HEL-S-303, Epididymis secretory protein Li 303 in Homo sapiens

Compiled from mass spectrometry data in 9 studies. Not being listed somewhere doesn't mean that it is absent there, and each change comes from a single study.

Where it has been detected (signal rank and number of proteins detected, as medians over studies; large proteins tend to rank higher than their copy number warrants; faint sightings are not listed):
coronary artery smooth muscle cells [rank 1100 of 3600 (2 studies, 880 to 1300)]
hTERT-BJ-5ta fibroblasts [rank 890 of 2300 (1 study)]
craniopharyngioma [rank 1700 of 5300 (1 study)]
neutrophils [rank 1600 of 2500 (1 study)]
blood platelets [rank 2500 of 4100 (1 study)]
T24 cells [rank 3400 of 5700 (1 study)]

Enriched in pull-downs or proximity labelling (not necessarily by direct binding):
chromatin immunoprecipitates from doxycycline-induced human H9-TCF7L1 embryonic stem cells | anti-FLAG (FLAG-TCF7L1) pull-down vs IgG control | quantified only in FLAG-TCF7L1 (n=3)
streptavidin pull-downs of cell-surface proximity-labelled human MEL562 melanoma cells | TLR7 probe vs IgG control | 13× (n=3)